**TIM21 (Mitochondrial import inner membrane translocase subunit TIM21) in Saccharomyces cerevisiae**

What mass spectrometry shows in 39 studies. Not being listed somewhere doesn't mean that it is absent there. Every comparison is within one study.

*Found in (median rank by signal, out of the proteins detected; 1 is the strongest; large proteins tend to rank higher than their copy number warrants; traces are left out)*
* cultured cells: no. 2000 of 3800 (32 studies, middle half 1800 to 2500)

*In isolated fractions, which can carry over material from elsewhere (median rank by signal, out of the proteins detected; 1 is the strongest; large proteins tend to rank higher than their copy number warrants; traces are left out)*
* cultured cells, mitochondria: no. 470 of 2700 (4 studies, 310 to 1000)
* cultured cells, 3,000 g pellet: no. 720 of 3900 (1 study)
* cultured cells, 1,000 g pellet: no. 830 of 3900 (1 study)
* cultured cells, nucleus: no. 890 of 3300 (1 study)

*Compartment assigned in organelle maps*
* mitochondrion: yeast cells

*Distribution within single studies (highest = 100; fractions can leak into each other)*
* fractions of cultured cells: ER membranes, Rtn1 immunoisolation 100, carbonate-washed membranes 96, crude membranes 40, whole 25
* fractions of cultured cells: 3,000 g pellet 100, 1,000 g pellet 76, 6,000 g pellet 28

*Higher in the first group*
* ethanol vs glucose as carbon source, wild type [Saccharomyces cerevisiae cells]: 1.8-fold (n=4)

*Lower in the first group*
* nitrogen limitation (C/N 30) vs carbon limitation [Saccharomyces cerevisiae chemostat cultures at dilution rate 0.2 per hour]: 1.6-fold (n=2)
* nitrogen limitation (C/N 50) vs carbon limitation [Saccharomyces cerevisiae chemostat cultures at dilution rate 0.2 per hour]: 1.8-fold (n=2)